ARP2/3 complex 20 kDa subunit-like protein (CTHT_0011590) in Chaetomium thermophilum [G0S0X6]

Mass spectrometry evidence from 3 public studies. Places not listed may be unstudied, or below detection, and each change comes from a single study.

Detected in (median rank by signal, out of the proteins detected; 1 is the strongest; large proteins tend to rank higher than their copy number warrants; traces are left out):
• cultured cells [no. 930 of 5000 (1 study)]
• mycelium [no. 1700 of 3700 (1 study)]

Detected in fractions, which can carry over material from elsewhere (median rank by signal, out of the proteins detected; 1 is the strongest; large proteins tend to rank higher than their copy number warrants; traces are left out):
• cultured cells, high-molecular-weight SEC fractions [no. 880 of 3000 (1 study)]